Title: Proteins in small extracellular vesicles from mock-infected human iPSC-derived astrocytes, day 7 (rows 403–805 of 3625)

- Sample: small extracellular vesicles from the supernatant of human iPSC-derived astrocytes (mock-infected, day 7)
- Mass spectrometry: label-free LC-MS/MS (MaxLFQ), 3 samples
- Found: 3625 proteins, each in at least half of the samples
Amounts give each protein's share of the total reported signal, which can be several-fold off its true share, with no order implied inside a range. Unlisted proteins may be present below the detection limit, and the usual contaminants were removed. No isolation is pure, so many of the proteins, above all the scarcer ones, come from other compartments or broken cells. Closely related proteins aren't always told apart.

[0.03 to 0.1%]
- ACLY ATP-citrate synthase
- ADAM10 Disintegrin and metalloproteinase domain-containing protein 10
- AKR1A1 Aldo-keto reductase family 1 member A1
- ARL3 ADP-ribosylation factor-like protein 3
- ATP1B3 Sodium/potassium-transporting ATPase subunit beta-3
- ATP5F1B ATP synthase F(1) complex subunit beta, mitochondrial
- CADM4 Cell adhesion molecule 4
- CALU Calumenin
- CAPN2 Calpain-2 catalytic subunit
- CAPZA2 F-actin-capping protein subunit alpha-2
- CAT Catalase
- CELSR1 Cadherin EGF LAG seven-pass G-type receptor 1
- CHMP4B Charged multivesicular body protein 4b
- CHMP6 Charged multivesicular body protein 6
- CPNE1 Copine-1
- CPNE3 Copine-3
- CRABP1 Cellular retinoic acid-binding protein 1
- CRIP2 Cysteine-rich protein 2
- CRYAB Alpha-crystallin B chain
- CYFIP1 Cytoplasmic FMR1-interacting protein 1
- DAG1 Dystroglycan 1
- DBN1 Drebrin
- FLOT1 Flotillin-1
- FLOT2 Flotillin-2
- GPRC5B G-protein coupled receptor family C group 5 member B
- HK1 Hexokinase-1
- LPP Lipoma-preferred partner
- MRC2 C-type mannose receptor 2
- MYO1C Unconventional myosin-Ic
- NARS1 Asparagine--tRNA ligase, cytoplasmic
- NF2 Merlin
- NRP1 Neuropilin-1
- OLA1 Obg-like ATPase 1
- PGLS 6-phosphogluconolactonase
- PPA1 Inorganic pyrophosphatase
- PSMA6 Proteasome subunit alpha type-6
- ROBO1 Roundabout homolog 1
- RPL11 Large ribosomal subunit protein uL5
- RPL17 Large ribosomal subunit protein uL22
- RPL18 Large ribosomal subunit protein eL18
- RPL22 Large ribosomal subunit protein eL22
- RPL30 Large ribosomal subunit protein eL30
- RPL7 Large ribosomal subunit protein uL30
- RPL7A Large ribosomal subunit protein eL8
- RPS17 Small ribosomal subunit protein eS17
- RPS18 Small ribosomal subunit protein uS13
- RPS25 Small ribosomal subunit protein eS25
- RPS26/RPS26P11 Small ribosomal subunit protein eS26
- RPS5 Small ribosomal subunit protein uS7
- RPS9 Small ribosomal subunit protein uS4
- S100A13 Protein S100-A13
- SEPTIN9 Septin-9
- SH3GL1 Endophilin-A2
- SLC7A5 Large neutral amino acids transporter small subunit 1
- SMS Spermine synthase
- SNX3 Sorting nexin-3
- STMN1 Stathmin
- STXBP1 Syntaxin-binding protein 1
- UBE2L3/UBE2L5 Ubiquitin-conjugating enzyme E2 L3
- UBE2N Ubiquitin-conjugating enzyme E2 N
- UGP2 UTP--glucose-1-phosphate uridylyltransferase
- WARS1 Tryptophan--tRNA ligase, cytoplasmic
- WNT5A Protein Wnt-5a
- ZYX Zyxin

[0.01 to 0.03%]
- ABI2 Abl interactor 2
- ACOT7 Cytosolic acyl coenzyme A thioester hydrolase
- ACP1 Low molecular weight phosphotyrosine protein phosphatase
- ACTR1A Alpha-centractin
- ADGRG1 Adhesion G-protein coupled receptor G1
- ADGRL2 Adhesion G protein-coupled receptor L2
- ADGRL3 Adhesion G protein-coupled receptor L3
- ADH5 Alcohol dehydrogenase class-3
- AIDA Axin interactor, dorsalization-associated protein
- ALDH7A1 Alpha-aminoadipic semialdehyde dehydrogenase
- ALDH9A1 4-trimethylaminobutyraldehyde dehydrogenase
- ANO6 Anoctamin-6
- ANXA11 Annexin A11
- ANXA7 Annexin A7
- ARF1 ADP-ribosylation factor 1
- ARPC1A Actin-related protein 2/3 complex subunit 1A
- ARPC2 Actin-related protein 2/3 complex subunit 2
- ARPC3 Actin-related protein 2/3 complex subunit 3
- ARPC4 Actin-related protein 2/3 complex subunit 4
- ARPC5 Actin-related protein 2/3 complex subunit 5
- ATP1A2 Sodium/potassium-transporting ATPase subunit alpha-2
- ATP2A2 Sarcoplasmic/endoplasmic reticulum calcium ATPase 2
- ATP2B1 Plasma membrane calcium-transporting ATPase 1
- ATP5F1A ATP synthase F(1) complex subunit alpha, mitochondrial
- ATP6V1E1 V-type proton ATPase subunit E 1
- BAIAP2 BAR/IMD domain-containing adapter protein 2
- BANF1 Barrier-to-autointegration factor
- BCAT1 Branched-chain-amino-acid aminotransferase, cytosolic
- BHMT Betaine--homocysteine S-methyltransferase 1
- BRK1 Protein BRICK1
- BTF3 Transcription factor BTF3
- C12orf57 Protein C10
- CALB1 Calbindin
- CAP2 Adenylyl cyclase-associated protein 2
- CAPN1 Calpain-1 catalytic subunit
- CARHSP1 Calcium-regulated heat-stable protein 1
- CAV1 Caveolin-1
- CAVIN1 Caveolae-associated protein 1
- CBR1 Carbonyl reductase [NADPH] 1
- CCDC50 Coiled-coil domain-containing protein 50
- CCN2 CCN family member 2
- CD276 CD276 antigen
- CDC37 Hsp90 co-chaperone Cdc37
- CEMIP Cell migration-inducing and hyaluronan-binding protein
- CEMIP2 Cell surface hyaluronidase CEMIP2
- CHMP2A Charged multivesicular body protein 2a
- CKAP5 Cytoskeleton-associated protein 5
- CMPK1 UMP-CMP kinase
- COPA Coatomer subunit alpha
- COPS4 COP9 signalosome complex subunit 4
- CORO1B Coronin-1B
- COTL1 Coactosin-like protein
- CPNE2 Copine-2
- CPS1 Carbamoyl-phosphate synthase [ammonia], mitochondrial
- CROCC Rootletin
- CSE1L Exportin-2
- CSPG5 Chondroitin sulfate proteoglycan 5
- CTSD Cathepsin D
- CTTN Src substrate cortactin
- CXADR Coxsackievirus and adenovirus receptor
- DAAM1 Disheveled-associated activator of morphogenesis 1
- DBI Acyl-CoA-binding protein
- DBNL Drebrin-like protein
- DDR1 Epithelial discoidin domain-containing receptor 1
- DMD Dystrophin
- DNAJA1 DnaJ homolog subfamily A member 1
- DNAJA2 DnaJ homolog subfamily A member 2
- DPP3 Dipeptidyl peptidase 3
- DPYSL4 Dihydropyrimidinase-related protein 4
- DPYSL5 Dihydropyrimidinase-related protein 5
- DYNC1I2 Cytoplasmic dynein 1 intermediate chain 2
- DYNLRB1 Dynein light chain roadblock-type 1
- DYSF Dysferlin
- EEA1 Early endosome antigen 1
- EEF1B2 Elongation factor 1-beta
- EEF1G Elongation factor 1-gamma
- EGFR Epidermal growth factor receptor
- EIF1 Eukaryotic translation initiation factor 1
- EIF2S1 Eukaryotic translation initiation factor 2 subunit 1
- EIF2S3/EIF2S3B Eukaryotic translation initiation factor 2 subunit 3
- EIF3D Eukaryotic translation initiation factor 3 subunit D
- EIF3I Eukaryotic translation initiation factor 3 subunit I
- EIF4A1 Eukaryotic initiation factor 4A-I
- EIF6 Eukaryotic translation initiation factor 6
- ENDOD1 Endonuclease domain-containing 1 protein
- ENO2 Gamma-enolase
- EPHA3 Ephrin type-A receptor 3
- EPHX1 Epoxide hydrolase 1
- EPRS1 Bifunctional glutamate/proline--tRNA ligase
- ERBIN Erbin
- ERP29 Endoplasmic reticulum resident protein 29
- FAM171A2 Protein FAM171A2
- FAM234A Protein FAM234A
- FBN1 Fibrillin-1
- FHL2 Four and a half LIM domains protein 2
- FKBP3 Peptidyl-prolyl cis-trans isomerase FKBP3
- FNBP1L Formin-binding protein 1-like
- GANAB Neutral alpha-glucosidase AB
- GART Trifunctional purine biosynthetic protein adenosine-3
- GBP1 Guanylate-binding protein 1
- GDF10 Growth/differentiation factor 10
- GFAP Glial fibrillary acidic protein
- GJA1 Gap junction alpha-1 protein
- GLG1 Golgi apparatus protein 1
- GNA11 Guanine nucleotide-binding protein subunit alpha-11
- GNA13 Guanine nucleotide-binding protein subunit alpha-13
- GNG2 Guanine nucleotide-binding protein G(I)/G(S)/G(O) subunit gamma-2
- GNG5 Guanine nucleotide-binding protein G(I)/G(S)/G(O) subunit gamma-5
- GOT1 Aspartate aminotransferase, cytoplasmic
- GPM6A Neuronal membrane glycoprotein M6-a
- GPM6B Neuronal membrane glycoprotein M6-b
- GSS Glutathione synthetase
- H3-7 Histone H3-7
- HARS1 Histidine--tRNA ligase, cytoplasmic
- HDLBP Vigilin
- HLA-DRA HLA class II histocompatibility antigen, DR alpha chain
- HMGCS1 Hydroxymethylglutaryl-CoA synthase, cytoplasmic
- HNRNPA1/HNRNPA1L2 Heterogeneous nuclear ribonucleoprotein A1
- HNRNPA2B1 Heterogeneous nuclear ribonucleoproteins A2/B1
- HNRNPD Heterogeneous nuclear ribonucleoprotein D0
- HNRNPK Heterogeneous nuclear ribonucleoprotein K
- HSPA9 Stress-70 protein, mitochondrial
- HSPH1 Heat shock protein 105 kDa
- IGF1R Insulin-like growth factor 1 receptor
- IGF2R Cation-independent mannose-6-phosphate receptor
- IMPDH2 Inosine-5'-monophosphate dehydrogenase 2
- INS/INS-IGF2 Insulin
- IPO5 Importin-5
- IST1 IST1 homolog
- ITGA6 Integrin alpha-6
- JAM2 Junctional adhesion molecule B
- JAM3 Junctional adhesion molecule C
- JUP Junction plakoglobin
- KIRREL1 Kin of IRRE-like protein 1
- KLC1 Kinesin light chain 1
- KRAS GTPase KRas
- LAMA5 Laminin subunit alpha-5
- LAMB2 Laminin subunit beta-2
- LAMP2 Lysosome-associated membrane glycoprotein 2
- LAMTOR5 Ragulator complex protein LAMTOR5
- LAP3 Cytosol aminopeptidase
- LARS1 Leucine--tRNA ligase, cytoplasmic
- LASP1 LIM and SH3 domain protein 1
- LEFTY2 Left-right determination factor 2
- LIX1L LIX1-like protein
- LOXL2 Lysyl oxidase homolog 2
- LRRC47 Leucine-rich repeat-containing protein 47
- MAP1A Microtubule-associated protein 1A
- MAP4 Microtubule-associated protein 4
- MAPK1 Mitogen-activated protein kinase 1
- MAPRE1 Microtubule-associated protein RP/EB family member 1
- MARCKSL1 MARCKS-related protein
- MATN2 Matrilin-2
- MDH2 Malate dehydrogenase, mitochondrial
- MMP15 Matrix metalloproteinase-15
- MPZL1 Myelin protein zero-like protein 1
- MTPN Myotrophin
- MVB12A Multivesicular body subunit 12A
- MVB12B Multivesicular body subunit 12B
- MYL1 Myosin light chain 1/3, skeletal muscle isoform
- MYL9 Myosin regulatory light polypeptide 9
- NACA Nascent polypeptide-associated complex subunit alpha, muscle-specific form
- NAPA Alpha-soluble NSF attachment protein
- NAPG Gamma-soluble NSF attachment protein
- NCAM2 Neural cell adhesion molecule 2
- NCKAP1 Nck-associated protein 1
- NCSTN Nicastrin
- NDNF Protein NDNF
- NECTIN2 Nectin-2
- NEDD8 Ubiquitin-like protein NEDD8
- NOTCH3 Neurogenic locus notch homolog protein 3
- NPEPPS Puromycin-sensitive aminopeptidase
- NRCAM Neuronal cell adhesion molecule
- NSF Vesicle-fusing ATPase
- NTRK2 BDNF/NT-3 growth factors receptor
- NUTF2 Nuclear transport factor 2
- PA2G4 Proliferation-associated protein 2G4
- PACSIN3 Protein kinase C and casein kinase substrate in neurons protein 3
- PAFAH1B1 Platelet-activating factor acetylhydrolase IB subunit beta
- PAFAH1B3 Platelet-activating factor acetylhydrolase IB subunit alpha1
- PAICS Bifunctional phosphoribosylaminoimidazole carboxylase/phosphoribosylaminoimidazole succinocarboxamide synthetase
- PAK2 Serine/threonine-protein kinase PAK 2
- PARVA Alpha-parvin
- PCBP2 Poly(rC)-binding protein 2
- PCDHGB6 Protocadherin gamma-B6
- PDGFRB Platelet-derived growth factor receptor beta
- PDIA6 Protein disulfide-isomerase A6
- PDLIM4 PDZ and LIM domain protein 4
- PDLIM7 PDZ and LIM domain protein 7
- PEA15 Astrocytic phosphoprotein PEA-15
- PEF1 Peflin
- PEPD Xaa-Pro dipeptidase
- PFAS Phosphoribosylformylglycinamidine synthase
- PFDN2 Prefoldin subunit 2
- PFKP ATP-dependent 6-phosphofructokinase, platelet type
- PGM3 Phosphoacetylglucosamine mutase
- PGRMC2 Membrane-associated progesterone receptor component 2
- PHLDB1 Pleckstrin homology-like domain family B member 1
- PIN1 Peptidyl-prolyl cis-trans isomerase NIMA-interacting 1
- PITPNB Phosphatidylinositol transfer protein beta isoform
- PLCB1 1-phosphatidylinositol 4,5-bisphosphate phosphodiesterase beta-1
- PLCB3 1-phosphatidylinositol 4,5-bisphosphate phosphodiesterase beta-3
- PLCD3 1-phosphatidylinositol 4,5-bisphosphate phosphodiesterase delta-3
- PLIN3 Perilipin-3
- PLSCR3 Phospholipid scramblase 3
- PLXNA2 Plexin-A2
- PLXNA3 Plexin-A3
- PLXNB1 Plexin-B1
- PLXNB3 Plexin-B3
- POSTN Periostin
- PRKCA Protein kinase C alpha type
- PRKCSH Glucosidase 2 subunit beta
- PSAP Prosaposin
- PSMA2 Proteasome subunit alpha type-2
- PSMB1 Proteasome subunit beta type-1
- PSMB4 Proteasome subunit beta type-4
- PSMB6 Proteasome subunit beta type-6
- PSMC2 26S proteasome regulatory subunit 7
- PSMC3 26S proteasome regulatory subunit 6A
- PSMC4 26S proteasome regulatory subunit 6B
- PSMC5 26S proteasome regulatory subunit 8
- PSMC6 26S proteasome regulatory subunit 10B
- PSMD11 26S proteasome non-ATPase regulatory subunit 11
- PSME1 Proteasome activator complex subunit 1
- PSME2 Proteasome activator complex subunit 2
- PSPH Phosphoserine phosphatase
- PTPN11 Tyrosine-protein phosphatase non-receptor type 11
- PYGL Glycogen phosphorylase, liver form
- QARS1 Glutamine--tRNA ligase
- RAB13 Ras-related protein Rab-13
- RAB14 Ras-related protein Rab-14
- RAB1B Ras-related protein Rab-1B
- RAB21 Ras-related protein Rab-21
- RAB2A Ras-related protein Rab-2A
- RAB31 Ras-related protein Rab-31
- RAB5A Ras-related protein Rab-5A
- RAB5B Ras-related protein Rab-5B
- RAB8A Ras-related protein Rab-8A
- RAB8B Ras-related protein Rab-8B
- RAI14 Ankycorbin
- RANBP1 Ran-specific GTPase-activating protein
- RAP2C Ras-related protein Rap-2c
- RARS1 Arginine--tRNA ligase, cytoplasmic
- RBP1 Retinol-binding protein 1
- ROCK2 Rho-associated protein kinase 2
- RP2 Protein XRP2
- RPL10 Large ribosomal subunit protein uL16
- RPL13 Large ribosomal subunit protein eL13
- RPL13A Large ribosomal subunit protein uL13
- RPL14 Large ribosomal subunit protein eL14
- RPL15 Large ribosomal subunit protein eL15
- RPL18A Large ribosomal subunit protein eL20
- RPL21 Large ribosomal subunit protein eL21
- RPL23 Large ribosomal subunit protein uL14
- RPL23A Large ribosomal subunit protein uL23
- RPL24 Large ribosomal subunit protein eL24
- RPL27 Large ribosomal subunit protein eL27
- RPL28 Large ribosomal subunit protein eL28
- RPL31 Large ribosomal subunit protein eL31
- RPL32 Large ribosomal subunit protein eL32
- RPL34 Large ribosomal subunit protein eL34
- RPL35A Large ribosomal subunit protein eL33
- RPL8 Large ribosomal subunit protein uL2
- RPL9 Large ribosomal subunit protein uL6
- RPLP0/RPLP0P6 Large ribosomal subunit protein uL10
- RPN1 Dolichyl-diphosphooligosaccharide--protein glycosyltransferase subunit 1
- RPS10 Small ribosomal subunit protein eS10
- RPS13 Small ribosomal subunit protein uS15
- RPS14 Small ribosomal subunit protein uS11
- RPS15A Small ribosomal subunit protein uS8
- RPS19 Small ribosomal subunit protein eS19
- RPS20 Small ribosomal subunit protein uS10
- RPS23 Small ribosomal subunit protein uS12
- RPS24 Small ribosomal subunit protein eS24
- RPS27 Small ribosomal subunit protein eS27
- RRAS Ras-related protein R-Ras
- RRAS2 Ras-related protein R-Ras2
- RSU1 Ras suppressor protein 1
- RTCB RNA-splicing ligase RtcB homolog
- RUVBL1 RuvB-like 1
- RUVBL2 RuvB-like 2
- SARS1 Serine--tRNA ligase, cytoplasmic
- SBDS Ribosome maturation protein SBDS
- SCARB2 Lysosome membrane protein 2
- SCRN1 Secernin-1
- SCUBE3 Signal peptide, CUB and EGF-like domain-containing protein 3
- SDK1 Protein sidekick-1
- SERPINB6 Serpin B6
- SET Protein SET
- SH3BGRL Adapter SH3BGRL
- SLC12A2 Solute carrier family 12 member 2
- SLC16A1 Monocarboxylate transporter 1
- SLC1A4 Neutral amino acid transporter A
- SLC39A14 Metal cation symporter ZIP14
- SMOC2 SPARC-related modular calcium-binding protein 2
- SNAP23 Synaptosomal-associated protein 23
- SNX6 Sorting nexin-6
- STK10 Serine/threonine-protein kinase 10
- STK24 Serine/threonine-protein kinase 24
- STRAP Serine-threonine kinase receptor-associated protein
- STX4 Syntaxin-4
- SYNCRIP Heterogeneous nuclear ribonucleoprotein Q
- SYNM Synemin
- TALDO1 Transaldolase
- TAOK1 Serine/threonine-protein kinase TAO1
- TARS1 Threonine--tRNA ligase 1, cytoplasmic
- TAX1BP3 Tax1-binding protein 3
- TBCB Tubulin-folding cofactor B
- THBS1 Thrombospondin-1
- TJP1 Tight junction protein 1
- TNIK TRAF2 and NCK-interacting protein kinase
- TNKS1BP1 182 kDa tankyrase-1-binding protein
- TOLLIP Toll-interacting protein
- TOM1L2 TOM1-like protein 2
- TP53I3 Quinone oxidoreductase PIG3
- TPD52L2 Tumor protein D54
- TSG101 Tumor susceptibility gene 101 protein
- TSPAN9 Tetraspanin-9
- TTYH1 Protein tweety homolog 1
- TTYH3 Protein tweety homolog 3
- TUBA4A Tubulin alpha-4A chain
- TUBB6 Tubulin beta-6 chain
- TWF2 Twinfilin-2
- TXNDC17 Thioredoxin domain-containing protein 17
- TXNRD1 Thioredoxin reductase 1, cytoplasmic
- USP14 Ubiquitin carboxyl-terminal hydrolase 14
- UTRN Utrophin
- VASP Vasodilator-stimulated phosphoprotein
- VBP1 Prefoldin subunit 3
- VCAN Versican core protein
- VDAC1 Non-selective voltage-gated ion channel VDAC1
- VPS28 Vacuolar protein sorting-associated protein 28 homolog
- VPS4A Vacuolar protein sorting-associated protein 4A
- VTA1 Vacuolar protein sorting-associated protein VTA1 homolog
- XPNPEP1 Xaa-Pro aminopeptidase 1
- YARS1 Tyrosine--tRNA ligase, cytoplasmic
- YBX1 Y-box-binding protein 1
- ZC3HAV1 Zinc finger CCCH-type antiviral protein 1
- ZDHHC5 Palmitoyltransferase ZDHHC5